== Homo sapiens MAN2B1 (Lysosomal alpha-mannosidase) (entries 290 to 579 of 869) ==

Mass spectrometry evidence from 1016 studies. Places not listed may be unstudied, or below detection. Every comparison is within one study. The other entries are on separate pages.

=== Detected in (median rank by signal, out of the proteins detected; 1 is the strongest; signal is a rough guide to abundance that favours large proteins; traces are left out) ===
- MNT-1 cells: rank 2000 of 5800 (2 studies, 1900 to 2100)
- lung: rank 1900 of 5300 (6 studies, 810 to 3000)
- NCH82 cells: rank 1400 of 2600 (1 study)
- MDA-MB-231-LM2 cells: rank 2000 of 5600 (1 study)
- WI-38 cells: rank 1300 of 2500 (1 study)
- OE33 cells: rank 2000 of 5500 (1 study)
- CD4+CCR6+ T cells: rank 1900 of 5000 (1 study)
- A673 cells: rank 2100 of 5900 (2 studies, 1700 to 2400)
- HEK293T cells (Homo sapiens with Severe acute respiratory syndrome coronavirus 2): rank 2000 of 5200 (1 study)
- trophoblast stem cells: rank 2000 of 5200 (2 studies, 860 to 3000)
- HepG2 cells: rank 2200 of 6700 (17 studies, middle half 2100 to 3200)
- skin fibroblasts: rank 1800 of 4400 (7 studies, 880 to 3600)
- oral squamous cell carcinoma: rank 1800 of 4600 (1 study)
- hTERT RPE-1 cells: rank 2300 of 7100 (3 studies, 1800 to 2300)
- surgical drain fluid: rank 1100 of 1700 (1 study)
- HCT-15 cells: rank 2100 of 5900 (2 studies, 940 to 3300)
- SeAx cells: rank 1600 of 3500 (1 study)
- Flp-In 293 cells: rank 2400 of 7700 (1 study)
- foreskin fibroblasts: rank 1500 of 3000 (3 studies, 1300 to 2500)
- jejunal mucosa: rank 2200 of 6400 (1 study)
- LOUCY cells: rank 1700 of 3600 (1 study)
- induced pluripotent stem cells: rank 2400 of 7700 (15 studies, middle half 1500 to 3000)
- GP2d cells: rank 2200 of 6200 (1 study)
- A375 cells: rank 2200 of 6100 (11 studies, middle half 1900 to 2900)
- lung adenocarcinoma cells: rank 2300 of 7100 (2 studies, 1600 to 3100)
- colon: rank 1900 of 4600 (4 studies, 440 to 3500)
- gastric cancer cell lines: rank 2400 of 7500 (1 study)
- urine: rank 1300 of 2300 (4 studies, 1200 to 1500)
- U-87 MG cells: rank 2500 of 7900 (2 studies, 1800 to 3200)
- IMR-90 cells: rank 2400 of 7500 (1 study)
- bone marrow mesenchymal stem cells: rank 2100 of 5500 (2 studies, 1800 to 2300)
- T-REx-293 cells: rank 2400 of 7100 (2 studies, 2300 to 2400)
- SNU-C5 cells: rank 2500 of 8000 (1 study)
- brain organoids (Homo sapiens with Oropouche virus): rank 2000 of 5200 (1 study)
- colon goblet cells: rank 2300 of 6800 (1 study)
- iPS cells: rank 1700 of 3800 (4 studies, 1500 to 2800)
- enteroids: rank 2200 of 6300 (1 study)
- kidney organoids: rank 1800 of 3800 (2 studies, 1700 to 1900)
- KGN cells: rank 1800 of 4100 (3 studies, 1300 to 2100)
- COR-L24 cells: rank 2600 of 8500 (1 study)
- KYSE-270 cells: rank 2600 of 8300 (1 study)
- SaOS-2 cells: rank 2100 of 5400 (2 studies, 1300 to 2900)
- HepaRG cells: rank 1300 of 2200 (3 studies, 1100 to 1600)
- urothelial cells: rank 2500 of 7500 (1 study)
- bladder cancer cell lines: rank 2000 of 4900 (1 study)
- KMS-34 cells: rank 2000 of 4700 (1 study)
- HSC-6 cells: rank 1600 of 3200 (1 study)
- B-ALL cells: rank 1200 of 1800 (1 study)
- urothelial cells (Homo sapiens with BK polyomavirus): rank 2500 of 7500 (1 study)
- CD8+ T cells: rank 1600 of 2900 (1 study)
- HCA2 fibroblasts: rank 1300 of 2000 (1 study)
- H1299 cells: rank 2500 of 7500 (2 studies, 1400 to 3600)
- cultured cancer cells: rank 2600 of 8300 (1 study)
- lung tumor: rank 2200 of 5700 (4 studies, 1100 to 3000)
- kidney cortex: rank 2300 of 6200 (1 study)
- Ewing sarcoma xenograft tumors (Homo sapiens with Mus musculus): rank 2200 of 5600 (1 study)
- keratinocytes: rank 1900 of 4100 (4 studies, 1200 to 2400)
- tear fluid: rank 1500 of 2700 (4 studies, 760 to 1900)
- ovarian tumor: rank 2500 of 7300 (3 studies, 1500 to 2800)
- pluripotent stem cell-derived neurons: rank 1900 of 4100 (1 study)
- HFFF-TERT fibroblasts (Homo sapiens with human cytomegalovirus): rank 2200 of 5800 (1 study)
- pancreatic stellate cells: rank 1900 of 4200 (1 study)
- MDA-MB-231 cells: rank 2200 of 5700 (21 studies, middle half 1500 to 2600)
- intestinal epithelial cell monolayers: rank 2200 of 5500 (1 study)
- HEK293 cells: rank 2500 of 7000 (33 studies, middle half 1900 to 3400)
- induced regulatory T cells: rank 1700 of 3500 (1 study)
- medulloblastoma: rank 2600 of 7700 (2 studies, 2500 to 2700)
- cancer cell lines: rank 2500 of 6900 (2 studies, 1800 to 3200)
- embryonic stem cells: rank 2500 of 7100 (6 studies, 1000 to 4600)
- jejunal enteroids: rank 2400 of 6700 (1 study)
- MO3.13 cells: rank 1500 of 2600 (2 studies, 1100 to 1900)
- T24 cells: rank 2300 of 6100 (2 studies, 1600 to 3000)
- SK-N-SH cells (Homo sapiens with Severe acute respiratory syndrome coronavirus 2): rank 2000 of 4600 (1 study)
- bile duct: rank 2000 of 4600 (1 study)
- hepatocytes: rank 2000 of 4500 (5 studies, 1600 to 2700)
- HFFF2 cells (Homo sapiens with Human betaherpesvirus 5): rank 2500 of 6800 (1 study)
- fibroblasts (Homo sapiens with human cytomegalovirus): rank 2400 of 6600 (1 study)
- breast: rank 2400 of 6600 (2 studies, 2100 to 2700)
- Panc 10.05 cells: rank 2200 of 5500 (1 study)
- endothelial cells: rank 2000 of 4300 (1 study)
- carotid atherosclerotic plaque: rank 2000 of 4400 (1 study)
- medulloblastoma tumor: rank 2700 of 8300 (1 study)
- MCF-7 cells: rank 2200 of 5400 (23 studies, middle half 1900 to 2700)
- jejunal enterocytes: rank 2400 of 6200 (1 study)
- 293T cells: rank 2200 of 5400 (2 studies, 1600 to 2800)
- activated CD4+ T cells: rank 1800 of 3400 (1 study)
- K029A cells: rank 2500 of 6600 (1 study)
- NCI-H1975 cells: rank 2700 of 7900 (1 study)
- KURAMOCHI cells: rank 2200 of 5100 (1 study)
- A431 cells: rank 2700 of 8000 (2 studies, 2500 to 2900)
- paraganglioma: rank 1800 of 3500 (1 study)
- SK-OV-3 cells: rank 1800 of 3400 (6 studies, 590 to 2500)
- OVCAR-3 cells: rank 2900 of 8700 (2 studies, 2000 to 3800)
- prostate: rank 1500 of 2500 (3 studies, 1100 to 1600)
- NCI-H2030 cells: rank 2300 of 5600 (2 studies, 1900 to 2700)
- iPSC-derived dopaminergic neurons: rank 2900 of 8800 (1 study)
- hCMEC/D3 cells: rank 2300 of 5500 (2 studies, 1000 to 3600)
- mesenchymal stem cells: rank 2100 of 4800 (4 studies, 1100 to 2500)
- sonicate fluid: rank 1600 of 2700 (1 study)
- liver: rank 2100 of 4800 (18 studies, middle half 1900 to 2500)
- luminal progenitor cells: rank 2400 of 5800 (1 study)
- BT-549 cells: rank 2400 of 5900 (2 studies, 1700 to 3100)
- metastatic tumor: rank 1400 of 2100 (1 study)
- colon mucosa: rank 1900 of 3700 (4 studies, 1800 to 2100)
- HEK293A cells: rank 2100 of 4400 (1 study)
- Caco-2 cells: rank 2300 of 5200 (5 studies, 780 to 3000)
- Burkitt lymphoma tumor: rank 2200 of 4900 (1 study)
- T cells: rank 2000 of 4100 (4 studies, 520 to 2600)
- JJN-3 cells: rank 2900 of 8400 (1 study)
- adrenal gland: rank 2500 of 6300 (3 studies, 2400 to 2500)
- AMO-1 cells: rank 2300 of 5300 (1 study)
- NCI-H929 cells: rank 2900 of 8500 (1 study)
- ABC-1 cells: rank 1800 of 3300 (1 study)
- gingival crevicular fluid (Homo sapiens with microbial community): rank 1600 of 2500 (1 study)
- A549 cells (Homo sapiens with Influenza A virus): rank 3000 of 8800 (2 studies, 2700 to 3200)
- skin organoid epidermis: rank 2700 of 7100 (1 study)
- Ewing sarcoma cells: rank 2700 of 7300 (1 study)
- colorectal cancer organoids: rank 2500 of 6300 (2 studies, 2200 to 2900)
- skin: rank 1900 of 3600 (8 studies, middle half 880 to 2800)
- differentiated neural progenitor cells: rank 2500 of 5900 (1 study)
- VL-17A cells: rank 2500 of 6100 (1 study)
- testis: rank 2400 of 5700 (1 study)
- liver metastasis: rank 2700 of 7000 (1 study)
- HFFF-TERT fibroblasts: rank 2700 of 6900 (2 studies, 2000 to 3300)
- neural stem cell spheroids: rank 1700 of 2600 (1 study)
- EBC-1 cells: rank 2300 of 5000 (2 studies, 1700 to 2800)
- 293T cells (Homo sapiens with Severe acute respiratory syndrome coronavirus 2): rank 2800 of 7600 (1 study)
- lymphoma cell lines: rank 3100 of 9100 (1 study)
- RPTEC/TERT1 cells: rank 1900 of 3300 (2 studies)
- HFFF-TERT fibroblasts (Homo sapiens with Vaccinia virus): rank 2700 of 6900 (2 studies, 2000 to 3400)
- dermal microvascular endothelial cells: rank 2700 of 6700 (2 studies, 1400 to 3900)
- NCI-H838 cells: rank 1800 of 3100 (1 study)
- pancreas: rank 2600 of 6200 (3 studies, 2500 to 3100)
- HAP1 cells: rank 2800 of 7100 (11 studies, middle half 2400 to 3400)
- SK-HEP-1 cells: rank 2000 of 3600 (1 study)
- aortic valve: rank 2000 of 3800 (1 study)
- liver spheroids: rank 2500 of 5900 (1 study)
- SUM159PT cells: rank 2500 of 5600 (3 studies, 1900 to 2700)
- mammary epithelial and breast cancer cell lines: rank 2200 of 4300 (1 study)
- cytotrophoblast progenitor cells: rank 1800 of 2900 (1 study)
- exocrine pancreas parenchyma: rank 2600 of 5900 (1 study)
- colorectal tumor: rank 2400 of 5100 (4 studies, 2100 to 3000)
- MDA-MB-415 cells: rank 2100 of 4000 (1 study)
- Hs 578T cells: rank 2500 of 5600 (2 studies, 1100 to 3900)
- OCI-Ly1 cells: rank 3000 of 7900 (1 study)
- Calu-3 cells: rank 2900 of 7400 (2 studies, 1700 to 4000)
- intestinal organoid monolayers (Homo sapiens with microbial community): rank 2700 of 6300 (1 study)
- Huh7 cells (Homo sapiens with Severe acute respiratory syndrome coronavirus 2): rank 2600 of 5900 (2 studies, 2300 to 2800)
- aortic smooth muscle cells: rank 2400 of 5300 (1 study)
- MCF7-TR cells: rank 1900 of 3100 (1 study)
- tonsil: rank 2000 of 3600 (2 studies, 1300 to 2800)
- U2OS cells: rank 2700 of 6600 (11 studies, middle half 2200 to 3500)
- LP-1 cells: rank 3000 of 8100 (1 study)
- BT-20 cells: rank 2600 of 6000 (2 studies, 2200 to 3000)
- cardiac microtissue: rank 1900 of 3300 (1 study)
- VCaP cells: rank 2700 of 6300 (2 studies)
- MDA-MB-468 cells: rank 2600 of 5600 (5 studies, 1400 to 3100)
- exocrine pancreas: rank 2800 of 6700 (1 study)
- LX-2 cells: rank 2900 of 7300 (2 studies, 2400 to 3400)
- Expi293F cells: rank 2000 of 3400 (1 study)
- CaOV3 cells: rank 2400 of 5000 (1 study)
- low-grade serous ovarian carcinoma cell lines: rank 2500 of 5500 (1 study)
- HEL92.1.7 cells: rank 2600 of 5800 (1 study)
- Caki-1 cells: rank 2000 of 3400 (1 study)
- iPSC-derived midbrain progenitor cells: rank 2800 of 6700 (1 study)
- OVCAR-8 cells: rank 2800 of 6300 (2 studies, 2300 to 3200)
- SU.86.86 cells: rank 3100 of 7900 (1 study)
- urothelial tumoroids: rank 2200 of 3800 (1 study)
- A375R cells: rank 2600 of 5600 (1 study)
- lung microvascular endothelial cells: rank 2400 of 4600 (1 study)
- SH-SY5Y cells: rank 3000 of 7500 (11 studies, middle half 2600 to 4100)
- hepatocyte spheroids: rank 2000 of 3200 (3 studies, 1900 to 2100)
- HBEC3-KT cells: rank 2400 of 4600 (1 study)
- MCF10A cells: rank 2900 of 6800 (4 studies, 2700 to 4800)
- UPMM2 cells: rank 1900 of 3000 (1 study)
- neural progenitor cells: rank 3000 of 7300 (3 studies, 2800 to 5000)
- RKO cells: rank 3000 of 7100 (4 studies, 2300 to 4600)
- brain microvascular endothelial cells: rank 2500 of 4900 (5 studies, 1700 to 3800)
- SK-MEL-147 cells: rank 3200 of 8000 (1 study)
- RERF-LC-KJ cells: rank 2000 of 3300 (1 study)
- pancreatic islets: rank 2300 of 4100 (4 studies, 54 to 2800)
- UPMM3 cells: rank 2000 of 3200 (1 study)
- iPSC-derived neurons: rank 3000 of 6900 (5 studies, 1500 to 5000)
- MM.1S cells: rank 2800 of 6400 (6 studies, 390 to 3200)
- NALM-6 cells: rank 3200 of 8100 (1 study)
- cardiac organoids: rank 2600 of 5200 (2 studies, 1600 to 3500)
- SW1990 cells: rank 3000 of 7000 (1 study)
- myoblasts: rank 2100 of 3400 (1 study)
- intermediate monocytes: rank 2300 of 4100 (1 study)
- NCI-H1568 cells: rank 3000 of 7200 (1 study)
- QBI-293 cells: rank 3000 of 7000 (1 study)
- HEK293 Flp-In cells: rank 3300 of 8400 (1 study)
- MFM223 and MDA-MB-231 cells: rank 3000 of 6900 (1 study)
- pancreatic stroma: rank 2700 of 5300 (1 study)
- embryoid bodies: rank 3100 of 7200 (1 study)
- SKOV3-IP1 cells: rank 2900 of 6300 (1 study)
- JHOC-5 cells: rank 3000 of 6900 (2 studies, 2700 to 3400)
- HT-1080 cells: rank 3300 of 8200 (3 studies, 2700 to 3600)
- myoblasts (Homo sapiens with Zika virus): rank 2100 of 3300 (1 study)
- SK-N-BE(2) cells: rank 3000 of 6800 (2 studies, 2400 to 3600)
- 22Rv1 cells: rank 2700 of 5100 (8 studies, middle half 1800 to 3400)
- ileum: rank 2200 of 3500 (1 study)
- chronic lymphocytic leukemia cells: rank 2200 of 3400 (2 studies, 2000 to 2300)
- MIA PaCa-2 cells: rank 3000 of 6500 (4 studies, 2200 to 4800)
- DLD-1 cells: rank 3500 of 8900 (3 studies, 3300 to 3700)
- bone marrow stromal stem cells: rank 2300 of 3700 (1 study)
- IGROV1 cells: rank 2700 of 5200 (1 study)
- PEER cells: rank 2200 of 3400 (1 study)
- Jurkat cells: rank 3300 of 7500 (8 studies, middle half 2800 to 3800)
- H441 cells: rank 3300 of 7700 (2 studies, 3300 to 3400)
- OVSAHO cells: rank 2700 of 5000 (1 study)
- OMM2.5 cells: rank 2200 of 3400 (1 study)
- pancreatic tumor epithelium: rank 2200 of 3200 (1 study)
- BE(2)-C cells: rank 3300 of 7400 (1 study)
- Caki-2 cells: rank 2200 of 3300 (1 study)
- NBL-S cells: rank 2400 of 3900 (1 study)
- A549 cells (Homo sapiens with Simian adenovirus Y25 with Severe acute respiratory syndrome coronavirus 2): rank 3100 of 6400 (1 study)
- K562 cells: rank 3200 of 7100 (15 studies, middle half 2600 to 3800)
- SK-MEL-239 cells: rank 2600 of 4700 (1 study)
- neurons: rank 2900 of 5800 (1 study)
- colorectal adenoma: rank 2800 of 5200 (2 studies, 2700 to 2900)
- esophagus: rank 3000 of 5900 (2 studies, 2700 to 3300)
- Ishikawa cells: rank 2900 of 5400 (2 studies, 1900 to 3800)
- Merkel cell carcinoma xenograft tumor (Homo sapiens with Mus musculus): rank 4000 of 11000 (1 study)
- HCCLM3 cells: rank 3000 of 5800 (1 study)
- HEK293T cells: rank 3100 of 6200 (31 studies, middle half 2400 to 3500)
- LS174T cells: rank 3000 of 6000 (1 study)
- H460 cells: rank 3200 of 6500 (1 study)
- brain: rank 3100 of 6300 (1 study)
- HaCaT cells: rank 3600 of 8400 (3 studies, 3300 to 4400)
- double-positive cells: rank 3000 of 5800 (1 study)
- EGI-1 cells: rank 3100 of 5800 (1 study)
- pluripotent stem cells: rank 3000 of 5600 (1 study)
- left atrium: rank 2900 of 5300 (1 study)
- temporal artery: rank 2600 of 4200 (1 study)
- 451Lu cells: rank 2500 of 4000 (1 study)
- SCaBER cells: rank 3000 of 5400 (1 study)
- A549 cells: rank 3500 of 7200 (17 studies, middle half 3100 to 3800)
- N/TERT keratinocytes: rank 2800 of 4700 (1 study)
- RPMI-8226 cells: rank 3200 of 6200 (2 studies)
- Caco-2 cells (Homo sapiens with Severe acute respiratory syndrome coronavirus 2): rank 3000 of 5200 (3 studies, 2000 to 3000)
- LS1034 cells: rank 3600 of 7900 (1 study)
- HCC1937 cells: rank 2600 of 4100 (1 study)
- A549-ACE2 cells (Homo sapiens with Severe acute respiratory syndrome coronavirus 2): rank 2900 of 5200 (1 study)
- occipital artery: rank 2700 of 4200 (1 study)
- ERα-CALUX cells: rank 2800 of 4700 (1 study)
- colon cancer cells: rank 3200 of 6100 (1 study)
- iPSC-derived cardiomyocyte differentiation culture: rank 2700 of 4400 (1 study)
- AGS cells: rank 3000 of 5300 (3 studies, 2600 to 3200)
- SEM cells: rank 3800 of 8100 (1 study)
- Flp-In T-REx 293 cells: rank 3800 of 8300 (1 study)
- SK-BR-3 cells: rank 3200 of 5700 (2 studies, 2800 to 3500)
- metastatic pancreatic ductal adenocarcinoma tumor: rank 3500 of 7000 (1 study)
- prostate cancer cells: rank 3500 of 7100 (3 studies, 960 to 4800)
- A549-ACE2 cells: rank 3000 of 5100 (1 study)
- KM12SM cells: rank 3400 of 6700 (1 study)
- Capan-2 cells: rank 3000 of 4900 (1 study)
- transplanted colon organoids: rank 3500 of 6700 (1 study)
- thoracic aorta: rank 3500 of 6800 (1 study)
- OPM-2 cells: rank 3800 of 8100 (1 study)
- GAMG cells: rank 3600 of 7000 (2 studies, 2800 to 4400)
- ES-2 cells: rank 3000 of 4800 (1 study)
- SW480 cells: rank 3600 of 6900 (7 studies, 3200 to 4800)
- NIH:OVCAR-3 cells: rank 3000 of 4900 (1 study)
- WaGa cells (Homo sapiens with Merkel cell polyomavirus): rank 2700 of 4000 (1 study)
- KM12C cells: rank 3600 of 6800 (1 study)
- telencephalic organoids: rank 3400 of 5900 (1 study)
- HCT116 cells: rank 3700 of 7100 (12 studies, middle half 3100 to 4000)
- left ventricle: rank 3500 of 6100 (2 studies, 2900 to 4100)
- Panc-1 cells: rank 3700 of 6800 (4 studies, 3000 to 4700)
- trophectoderm-like cells: rank 4200 of 8600 (1 study)
- SW620 cells: rank 3700 of 6800 (3 studies, 3300 to 3800)
- HPNE cells: rank 3200 of 4900 (1 study)
- A1847 cells: rank 3000 of 4400 (1 study)
- DAOY cells: rank 3500 of 5900 (2 studies, 2900 to 4100)
- OECM-1 cells: rank 3700 of 6700 (1 study)
- A549-hACE2 cells: rank 3800 of 6700 (1 study)
- right atrium: rank 3400 of 5300 (1 study)
- A549-hACE2 cells (Homo sapiens with Severe acute respiratory syndrome coronavirus 2): rank 3800 of 6700 (1 study)
- iPSC-derived cardioids: rank 3200 of 4600 (1 study)
- tumor: rank 3800 of 6200 (1 study)
- Mast97 cells: rank 4700 of 8700 (1 study)
- sperm: rank 4100 of 6800 (2 studies, 3200 to 5000)
- A2780 cells: rank 4300 of 7300 (3 studies, 2700 to 4400)
- BLM cells: rank 4400 of 7700 (1 study)
- HT-29 cells: rank 4800 of 9100 (3 studies, 4700 to 6000)
- SK-MEL-2 cells: rank 4100 of 6600 (1 study)
- myocardium: rank 3900 of 6000 (1 study)
- A549 cells (Homo sapiens with Human adenovirus C serotype 5): rank 3800 of 5600 (1 study)
- AsPC-1 cells: rank 4200 of 6700 (1 study)